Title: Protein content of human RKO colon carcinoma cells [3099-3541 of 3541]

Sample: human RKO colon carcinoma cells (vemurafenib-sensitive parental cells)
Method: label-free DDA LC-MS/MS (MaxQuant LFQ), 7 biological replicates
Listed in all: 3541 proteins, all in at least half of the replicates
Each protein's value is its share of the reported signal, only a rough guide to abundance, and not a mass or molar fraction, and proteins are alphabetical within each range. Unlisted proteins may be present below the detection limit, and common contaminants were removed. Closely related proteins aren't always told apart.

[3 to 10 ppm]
Multidrug resistance-associated protein 1 (ABCC1); Phosphatidylserine lipase ABHD16A (ABHD16A); 1-acylglycerol-3-phosphate O-acyltransferase ABHD5 (ABHD5); Tyrosine-protein kinase ABL2 (ABL2); Medium-chain acyl-CoA ligase ACSF2, mitochondrial (ACSF2); Actin-related protein 10 (ACTR10); Disintegrin and metalloproteinase domain-containing protein 10 (ADAM10); Adhesion G protein-coupled receptor E5 (ADGRE5); ATPase family gene 2 protein homolog B (AFG2B); Protein argonaute-1 (AGO1); 1-acyl-sn-glycerol-3-phosphate acyltransferase epsilon (AGPAT5); Type-1 angiotensin II receptor-associated protein (AGTRAP); Axin interactor, dorsalization-associated protein (AIDA); A-kinase anchor protein 8-like (AKAP8L); RAC-beta serine/threonine-protein kinase (AKT2); CD166 antigen (ALCAM); Alpha-1,3/1,6-mannosyltransferase ALG2 (ALG2); Alpha-ketoglutarate-dependent dioxygenase alkB homolog 4 (ALKBH4); Anaphase-promoting complex subunit 10 (ANAPC10); Anaphase-promoting complex subunit 4 (ANAPC4); Ankyrin repeat and MYND domain-containing protein 2 (ANKMY2).
Rho GTPase-activating protein 12 (ARHGAP12); Rho guanine nucleotide exchange factor 10 (ARHGEF10); ADP-ribosylation factor-like protein 6-interacting protein 4 (ARL6IP4); Set1/Ash2 histone methyltransferase complex subunit ASH2 (ASH2L); Autophagy-related protein 16-1 (ATG16L1); Ubiquitin-like-conjugating enzyme ATG3 (ATG3); ATP synthase peripheral stalk subunit d, mitochondrial (ATP5PD); V-type proton ATPase subunit S1 (ATP6AP1); Methylglutaconyl-CoA hydratase, mitochondrial (AUH); Beta-2-microglobulin (B2M); BRISC and BRCA1-A complex member 2 (BABAM2); BUD13 homolog (BUD13); C2 domain-containing protein 5 (C2CD5); UPF0489 protein C5orf22 (C5orf22); UPF0461 protein C5orf24 (C5orf24); Calpain-7 (CAPN7); Carnosine N-methyltransferase (CARNMT1); Caspase-7 (CASP7); Caveolin-1 (CAV1); Coiled-coil domain-containing protein 134 (CCDC134); CCN family member 1 (CCN1).
Programmed cell death 1 ligand 1 (CD274); Cell division cycle protein 16 homolog (CDC16); Cell division cycle-associated protein 2 (CDCA2); Cell division cycle-associated 7-like protein (CDCA7L); Threonylcarbamoyladenosine tRNA methylthiotransferase (CDKAL1); Chromodomain Y-like protein (CDYL); Centrosome-associated protein CEP250 (CEP250); Small ribosomal subunit protein mS37 (CHCHD1); MICOS complex subunit MIC25 (CHCHD6); Chitinase domain-containing protein 1 (CHID1); Charged multivesicular body protein 4a (CHMP4A); Inhibitor of nuclear factor kappa-B kinase subunit alpha (CHUK); CBY1-interacting BAR domain-containing protein 1 (CIBAR1); H(+)/Cl(-) exchange transporter 7 (CLCN7); Methylosome subunit pICln (CLNS1A); Polyribonucleotide 5'-hydroxyl-kinase Clp1 (CLP1); CCR4-NOT transcription complex subunit 3 (CNOT3); CCR4-NOT transcription complex subunit 9 (CNOT9); Protein canopy homolog 3 (CNPY3); Contactin-associated protein 1 (CNTNAP1); Cytochrome c oxidase assembly factor 7 (COA7).
Conserved oligomeric Golgi complex subunit 1 (COG1); Conserved oligomeric Golgi complex subunit 2 (COG2); Atypical kinase COQ8A, mitochondrial (COQ8A); Heme A synthase COX15 (COX15); Copine-2 (CPNE2); Cyclic AMP-responsive element-binding protein 1 (CREB1); Cysteine-rich protein 2 (CRIP2); Cysteine and glycine-rich protein 2 (CSRP2); Alpha-catulin (CTNNAL1); Lysosomal protective protein (CTSA); Cytoplasmic tRNA 2-thiolation protein 2 (CTU2); Cullin-4B (CUL4B); CXXC-type zinc finger protein 1 (CXXC1); Cytoplasmic FMR1-interacting protein 2 (CYFIP2); CXXC motif containing zinc binding protein (CZIB); Dystroglycan 1 (DAG1); Lariat debranching enzyme (DBR1); mRNA-decapping enzyme 1A (DCP1A); m7GpppX diphosphatase (DCPS); Dynactin subunit 5 (DCTN5); Dynactin subunit 6 (DCTN6).
DCN1-like protein 1 (DCUN1D1); ATP-dependent RNA helicase DDX55 (DDX55); DNA fragmentation factor subunit beta (DFFB); Putative ATP-dependent RNA helicase DHX57 (DHX57); ATP-dependent RNA helicase DHX8 (DHX8); Protein diaphanous homolog 2 (DIAPH2); Protein diaphanous homolog 3 (DIAPH3); Endoribonuclease Dicer (DICER1); Disks large homolog 1 (DLG1); Dynein axonemal assembly factor 5 (DNAAF5); Dynamin-binding protein (DNMBP); Selenocysteine-specific elongation factor (EEFSEC); Epidermal growth factor-like protein 7 (EGFL7); Egl nine homolog 1 (EGLN1); EH domain-binding protein 1-like protein 1 (EHBP1L1); eIF-2-alpha kinase GCN2 (EIF2AK4); ETS-related transcription factor Elf-2 (ELF2); RNA polymerase II elongation factor ELL (ELL); Engulfment and cell motility protein 2 (ELMO2); ER membrane protein complex subunit 8 (EMC8); BRCA2-interacting transcriptional repressor EMSY (EMSY).
EGF domain-specific O-linked N-acetylglucosamine transferase (EOGT); E1A-binding protein p400 (EP400); Ephrin type-B receptor 4 (EPHB4); Endoplasmic reticulum aminopeptidase 1 (ERAP1); Receptor tyrosine-protein kinase erbB-2 (ERBB2); Endoplasmic reticulum metallopeptidase 1 (ERMP1); Epithelial splicing regulatory protein 2 (ESRP2); Nuclease EXOG, mitochondrial (EXOG); Protein NOXP20 (FAM114A1); Protein FAM83G (FAM83G); F-box only protein 3 (FBXO3); F-box only protein 6 (FBXO6); F-BAR domain only protein 2 (FCHO2); Four and a half LIM domains protein 3 (FHL3); Formin-binding protein 4 (FNBP4); Forkhead box protein K2 (FOXK2); Protein FRA10AC1 (FRA10AC1); FERM domain-containing protein 4A (FRMD4A); FYVE and coiled-coil domain-containing protein 1 (FYCO1); GA-binding protein alpha chain (GABPA); Polypeptide N-acetylgalactosaminyltransferase 6 (GALNT6).
Glutamine amidotransferase-like class 1 domain-containing protein 3, mitochondrial (GATD3); DNA replication complex GINS protein PSF1 (GINS1); Glioma pathogenesis-related protein 1 (GLIPR1); Guanine nucleotide-binding protein G(i) subunit alpha-1 (GNAI1); Glucosamine-6-phosphate deaminase 2 (GNPDA2); Golgin subfamily A member 5 (GOLGA5); GPALPP motifs-containing protein 1 (GPALPP1); Glycerol-3-phosphate acyltransferase 4 (GPAT4); Glypican-4 (GPC4); Integral membrane protein GPR180 (GPR180); Beta-adrenergic receptor kinase 1 (GRK2); G2 and S phase-expressed protein 1 (GTSE1); HAUS augmin-like complex subunit 5 (HAUS5); Heme-binding protein 2 (HEBP2); E3 ubiquitin-protein ligase HECTD3 (HECTD3); HIRA-interacting protein 3 (HIRIP3); Biotin--protein ligase (HLCS); High mobility group nucleosome-binding domain-containing protein 3 (HMGN3); Heat shock 70 kDa protein 13 (HSPA13); Huntingtin (HTT); Inositol polyphosphate 1-phosphatase (INPP1).
Integrator complex subunit 10 (INTS10); Integrator complex subunit 4 (INTS4); Integrator complex subunit 8 (INTS8); Ras GTPase-activating-like protein IQGAP3 (IQGAP3); Interferon regulatory factor 2-binding protein 1 (IRF2BP1); Integrin alpha-V (ITGAV); Protein jagunal homolog 1 (JAGN1); Junction plakoglobin (JUP); Katanin p60 ATPase-containing subunit A1 (KATNA1); E3 ubiquitin-protein ligase KCMF1 (KCMF1); Kinesin-like protein KIF13B (KIF13B); Kinesin-like protein KIF7 (KIF7); Kelch domain-containing protein 4 (KLHDC4); Protein KTI12 homolog (KTI12); Glutathione S-transferase LANCL1 (LANCL1); Galectin-8 (LGALS8); DNA ligase 4 (LIG4); Leucine-rich repeat-containing protein 41 (LRRC41); Leucine-rich repeat-containing protein 57 (LRRC57); Volume-regulated anion channel subunit LRRC8A (LRRC8A); Volume-regulated anion channel subunit LRRC8E (LRRC8E).
Lipolysis-stimulated lipoprotein receptor (LSR); E3 ubiquitin-protein ligase listerin (LTN1); Macoilin (MACO1); Mucosa-associated lymphoid tissue lymphoma translocation protein 1 (MALT1); Microtubule-associated protein 1 light chain 3 beta (MAP1LC3B/MAP1LC3B2); Mitogen-activated protein kinase kinase kinase 7 (MAP3K7); MAP7 domain-containing protein 3 (MAP7D3); Serine/threonine-protein kinase MARK2 (MARK2); Methyl-CpG-binding domain protein 3 (MBD3); Protein MCM10 homolog (MCM10); Mediator of RNA polymerase II transcription subunit 17 (MED17); tRNA (guanine-N(7)-)-methyltransferase (METTL1); 12S rRNA N(4)-cytidine methyltransferase METTL15 (METTL15); tRNA N(3)-cytidine methyltransferase METTL2A (METTL2A); MAX gene-associated protein (MGA); Mitochondrial genome maintenance exonuclease 1 (MGME1); E3 ubiquitin-protein ligase MGRN1 (MGRN1/RNF157); Multiple myeloma tumor-associated protein 2 (MMTAG2); Adenylyltransferase and sulfurtransferase MOCS3 (MOCS3); Large ribosomal subunit protein mL46 (MRPL46); Protein misato homolog 1 (MSTO1).
NADH-ubiquinone oxidoreductase chain 4 (MT-ND4); Metastasis-associated protein MTA3 (MTA3); Mitochondrial amidoxime reducing component 2 (MTARC2); Mitochondrial fission regulator 1 (MTFR1); Phosphatidylinositol-3,5-bisphosphate 3-phosphatase MTMR6 (MTMR6); Mitochondrial transcription rescue factor 1 (MTRES1); Mevalonate kinase (MVK); NGFI-A-binding protein 2 (NAB2); SOSS complex subunit B1 (NABP2); NAD kinase (NADK); Glutamine-dependent NAD(+) synthetase (NADSYN1); Nibrin (NBN); SH2/SH3 adapter protein NCK1 (NCK1); Nicastrin (NCSTN); NADPH-dependent diflavin oxidoreductase 1 (NDOR1); NADH dehydrogenase [ubiquinone] 1 alpha subcomplex subunit 6 (NDUFA6); NADH dehydrogenase [ubiquinone] 1 alpha subcomplex subunit 8 (NDUFA8); NADH dehydrogenase [ubiquinone] 1 alpha subcomplex assembly factor 3 (NDUFAF3); NADH dehydrogenase [ubiquinone] 1 beta subcomplex subunit 7 (NDUFB7); NADH dehydrogenase [ubiquinone] iron-sulfur protein 6, mitochondrial (NDUFS6); Adaptin ear-binding coat-associated protein 1 (NECAP1).
Sialidase-1 (NEU1); Nipped-B-like protein (NIPBL); Deaminated glutathione amidase (NIT1); Nucleoside diphosphate kinase homolog 7 (NME7); Nuclear receptor 2C2-associated protein (NR2C2AP); E3 SUMO-protein ligase NSE2 (NSMCE2); 5-cytosine rRNA methyltransferase NSUN4 (NSUN4); 5'-nucleotidase domain-containing protein 2 (NT5DC2); 5'-nucleotidase domain-containing protein 3 (NT5DC3); Oxidized purine nucleoside triphosphate hydrolase (NUDT1); ORM1-like protein 1 (ORMDL1/ORMDL2/ORMDL3); Oxysterol-binding protein-related protein 9 (OSBPL9); Proteasomal ATPase-associated factor 1 (PAAF1); Platelet-activating factor acetylhydrolase IB subunit alpha1 (PAFAH1B3); Paladin (PALD1); Poly(ADP-ribose) glycohydrolase (PARG); Protein mono-ADP-ribosyltransferase PARP14 (PARP14); Poly [ADP-ribose] polymerase 2 (PARP2); Propionyl-CoA carboxylase beta chain, mitochondrial (PCCB); Programmed cell death protein 6 (PDCD6); Phosducin-like protein (PDCL).
[Pyruvate dehydrogenase (acetyl-transferring)] kinase isozyme 1, mitochondrial (PDK1); PDZ and LIM domain protein 2 (PDLIM2); Peroxisomal membrane protein PEX14 (PEX14); Prefoldin subunit 2 (PFDN2); Glucose 1,6-bisphosphate synthase (PGM2L1); Membrane-associated progesterone receptor component 2 (PGRMC2); PHD finger protein 14 (PHF14); Phosphatidylinositol 4-kinase alpha (PI4KA/PI4KAP2); Phosphatidylinositol 4-kinase beta (PI4KB); E3 SUMO-protein ligase PIAS2 (PIAS2); Phosphoinositide 3-kinase regulatory subunit 4 (PIK3R4); Type 2 phosphatidylinositol 4,5-bisphosphate 4-phosphatase (PIP4P2); Membrane-associated tyrosine- and threonine-specific cdc2-inhibitory kinase (PKMYT1); Serine/threonine-protein kinase N1 (PKN1); Cytosolic phospholipase A2 (PLA2G4A); Phospholipase B-like 1 (PLBD1); Plexin-B2 (PLXNB2); Xaa-Arg dipeptidase (PM20D2); Phosphomevalonate kinase (PMVK); Patatin-like phospholipase domain-containing protein 6 (PNPLA6); Protein O-glucosyltransferase 2 (POGLUT2).
DNA polymerase delta subunit 2 (POLD2); DNA polymerase delta subunit 3 (POLD3); DNA polymerase subunit gamma-1 (POLG); DNA-directed RNA polymerase I subunit RPA34 (POLR1G); DNA-directed RNA polymerase III subunit RPC1 (POLR3A); RING-type E3 ubiquitin-protein ligase PPIL2 (PPIL2); Inositol hexakisphosphate and diphosphoinositol-pentakisphosphate kinase 2 (PPIP5K2); Serine/threonine-protein phosphatase 2A 56 kDa regulatory subunit gamma isoform (PPP2R5C); DNA primase large subunit (PRIM2); Protein arginine N-methyltransferase 9 (PRMT9); Pre-mRNA-splicing factor 18 (PRPF18); 26S proteasome non-ATPase regulatory subunit 8 (PSMD8); Phosphatidylserine synthase 2 (PTDSS2); Peptidyl-tRNA hydrolase (PTRH1); Securin (PTTG1/PTTG2); Pseudouridylate synthase PUS7L (PUS7L); Rab11 family-interacting protein 5 (RAB11FIP5); Ras-related protein Rab-12 (RAB12); Ras-related protein Rab-22A (RAB22A); Ras-related protein Rab-24 (RAB24); Ras-related protein Rab-9A (RAB9A).
Rab5 GDP/GTP exchange factor (RABGEF1); Ran-binding protein 6 (RANBP6); Ribosomal biogenesis factor (RBIS); RNA-binding protein 45 (RBM45); RNA-binding protein 4B (RBM4B); RNA-binding protein 6 (RBM6); RNA-binding motif protein, X-linked 2 (RBMX2); MHC class II regulatory factor RFX1 (RFX1); Regulator of G-protein signaling 10 (RGS10); RAD50-interacting protein 1 (RINT1); Serine/threonine-protein kinase RIO1 (RIOK1); Regulator of microtubule dynamics protein 1 (RMDN1); Regulator of microtubule dynamics protein 3 (RMDN3); Ribonuclease H1 (RNASEH1); E3 ubiquitin-protein ligase RNF138 (RNF138); E3 ubiquitin-protein ligase RNF14 (RNF14); RING-box protein 2 (RNF7); Protein XRP2 (RP2); Regulation of nuclear pre-mRNA domain-containing protein 1A (RPRD1A); Ribosomal protein S6 kinase alpha-4 (RPS6KA4); RNA polymerase I-specific transcription initiation factor RRN3 (RRN3).
Ribosomal RNA processing protein 36 homolog (RRP36); Arginine/serine-rich coiled-coil protein 2 (RSRC2); Secretory carrier-associated membrane protein 1 (SCAMP1); Secernin-2 (SCRN2); Protein sel-1 homolog 1 (SEL1L); Septin-6 (SEPTIN6); Actin-histidine N-methyltransferase (SETD3); Splicing factor, suppressor of white-apricot homolog (SFSWAP); SH2 domain-containing protein 4A (SH2D4A); SH3 domain-binding protein 5-like (SH3BP5L); SHC SH2 domain-binding protein 1 (SHCBP1); SH3KBP1-binding protein 1 (SHKBP1); Sedoheptulokinase (SHPK); NAD-dependent protein deacylase sirtuin-5, mitochondrial (SIRT5); Mitochondrial basic amino acids transporter (SLC25A29); Solute carrier family 35 member E1 (SLC35E1); Sodium bicarbonate cotransporter 3 (SLC4A7); High affinity cationic amino acid transporter 1 (SLC7A1/SLC7A2); Histone-lysine N-methyltransferase SMYD3 (SMYD3); Synaptosomal-associated protein 23 (SNAP23); Sorting nexin-17 (SNX17).
Sorting nexin-30 (SNX30); Sorting nexin-4 (SNX4); Sortilin (SORT1); Ankyrin repeat domain-containing protein SOWAHC (SOWAHC); Transcription factor Sp3 (SP3); Msx2-interacting protein (SPEN); Splicing regulatory glutamine/lysine-rich protein 1 (SREK1); Signal transducing adapter molecule 1 (STAM); Serine/threonine-protein kinase 24 (STK24); Stathmin (STMN1); Syntaxin-18 (STX18); Syntaxin-3 (STX3); SUN domain-containing protein 1 (SUN1); Synapse-associated protein 1 (SYAP1); Pre-mRNA-splicing factor SYF2 (SYF2); Transforming acidic coiled-coil-containing protein 1 (TACC1); Transforming acidic coiled-coil-containing protein 2 (TACC2); Transcription initiation factor TFIID subunit 2 (TAF2); Transcription initiation factor TFIID subunit 4 (TAF4); Protein TASOR 2 (TASOR2); TBC1 domain family member 24 (TBC1D24).
Transcription elongation factor, mitochondrial (TEFM); Telomeric repeat-binding factor 2-interacting protein 1 (TERF2IP); Acyl-coenzyme A thioesterase THEM4 (THEM4); Probable tRNA(His) guanylyltransferase (THG1L); Protein timeless homolog (TIMELESS); Mitochondrial import inner membrane translocase subunit Tim21 (TIMM21); Protein TMED8 (TMED8); Transmembrane protein 201 (TMEM201); Thymosin beta-10 (TMSB10); Protein disulfide-isomerase TMX3 (TMX3); Transportin-2 (TNPO2); Mitochondrial import receptor subunit TOM22 homolog (TOMM22); DNA topoisomerase 2-binding protein 1 (TOPBP1); TNF receptor-associated factor 6 (TRAF6); TRAF-type zinc finger domain-containing protein 1 (TRAFD1); Trafficking protein particle complex subunit 4 (TRAPPC4); Tripartite motif-containing protein 26 (TRIM26); Zinc finger protein RFP (TRIM27); E3 ubiquitin-protein ligase TRIM65 (TRIM65); tRNA (uracil-5-)-methyltransferase homolog A (TRMT2A); tRNA (adenine(58)-N(1))-methyltransferase, mitochondrial (TRMT61B).
Tuberin (TSC2); TSC22 domain family protein 2 (TSC22D2); Gamma-tubulin complex component 3 (TUBGCP3); Thioredoxin domain-containing protein 12 (TXNDC12); Thioredoxin-like protein 4A (TXNL4A); tRNA wybutosine-synthesizing protein 3 homolog (TYW3); Ubiquitin-associated domain-containing protein 2 (UBAC2); Ubiquitin-conjugating enzyme E2 T (UBE2T); Ubiquitin-conjugating enzyme E2 variant 2 (UBE2V2); E3 ubiquitin-protein ligase UBR2 (UBR2); UBX domain-containing protein 1 (UBXN1); UBX domain-containing protein 7 (UBXN7); Ufm1-specific protease 2 (UFSP2); Protein unc-119 homolog B (UNC119B); Uracil-DNA glycosylase (UNG); Ubiquinol-cytochrome c reductase complex assembly factor 1 (UQCC1); Ubiquitin carboxyl-terminal hydrolase 32 (USP32); Valine--tRNA ligase, mitochondrial (VARS2); Vascular endothelial zinc finger 1 (VEZF1); Vitamin K epoxide reductase complex subunit 1-like protein 1 (VKORC1L1); Syndetin (VPS50).
Vacuolar protein sorting-associated protein 51 homolog (VPS51); Serine/threonine-protein kinase VRK3 (VRK3); Putative WAS protein family homolog 3 (WASH3P/WASH2P/WASHC1/…); tRNA (guanine-N(7)-)-methyltransferase non-catalytic subunit WDR4 (WDR4); WD repeat-containing protein 41 (WDR41); WD repeat-containing protein 62 (WDR62); WD repeat-containing protein 91 (WDR91); WAS/WASL-interacting protein family member 2 (WIPF2); Protein wntless homolog (WLS); 5'-3' exoribonuclease 1 (XRN1); Xylulose kinase (XYLB); YY1-associated factor 2 (YAF2); Protein YIF1A (YIF1A); Protein yippee-like 5 (YPEL5); Zinc finger and BTB domain-containing protein 7A (ZBTB7A); Zinc finger CCCH domain-containing protein 7B (ZC3H7B); Zinc finger CCHC domain-containing protein 8 (ZCCHC8); Zinc finger E-box-binding homeobox 1 (ZEB1); AN1-type zinc finger protein 5 (ZFAND5); Abscission/NoCut checkpoint regulator (ZFYVE19); Zinc finger protein with KRAB and SCAN domains 1 (ZKSCAN1).
Zinc finger matrin-type protein 2 (ZMAT2); Zinc finger MYM-type protein 3 (ZMYM3); MYND-type zinc finger-containing chromatin reader ZMYND8 (ZMYND8); Zinc finger protein 330 (ZNF330); Zinc finger protein 346 (ZNF346); Zinc finger protein 384 (ZNF384); Zinc finger protein 512 (ZNF512); Zinc finger protein 609 (ZNF609); Zinc finger protein 687 (ZNF687); Zinc-regulated GTPase metalloprotein activator 1A (ZNG1A/ZNG1B/ZNG1E/…).

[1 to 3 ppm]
Ankyrin repeat domain-containing protein 50 (ANKRD50); cAMP-regulated phosphoprotein 19 (ARPP19); BCL2/adenovirus E1B 19 kDa protein-interacting protein 2 (BNIP2); Major centromere autoantigen B (CENPB); Coronin-2A (CORO2A); CWF19-like protein 2 (CWF19L2); E2F-associated phosphoprotein (EAPP); Very long chain fatty acid elongase 1 (ELOVL1).
FAST kinase domain-containing protein 3, mitochondrial (FASTKD3); Formin-like protein 3 (FMNL3/FMNL2); Focadhesin (FOCAD); GH3 domain-containing protein (GHDC); Protein HID1 (HID1); tRNA N(3)-cytidine methyltransferase METTL8, mitochondrial (METTL8); Mitotic deacetylase-associated SANT domain protein (MIDEAS); MIT domain-containing protein 1 (MITD1).
NCK-interacting protein with SH3 domain (NCKIPSD); Esterase OVCA2 (OVCA2); RAD51-associated protein 1 (RAD51AP1); Histone-lysine N-methyltransferase SETMAR (SETMAR); Solute carrier family 12 member 4 (SLC12A4); Nonsense-mediated mRNA decay factor SMG8 (SMG8); Spastin (SPAST); Mitochondrial inner membrane m-AAA protease component paraplegin (SPG7).
Suppressor of tumorigenicity 7 protein (ST7/ST7L); Tudor domain-containing protein 3 (TDRD3); Transcription factor Dp-1 (TFDP1); Transmembrane protein 120A (TMEM120A); Transcription termination factor 1 (TTF1); TELO2-interacting protein 2 (TTI2); Uveal autoantigen with coiled-coil domains and ankyrin repeats (UACA); BRCA1-A complex subunit RAP80 (UIMC1).
Up-regulator of cell proliferation (URGCP); NEDD4-like E3 ubiquitin-protein ligase WWP2 (WWP2).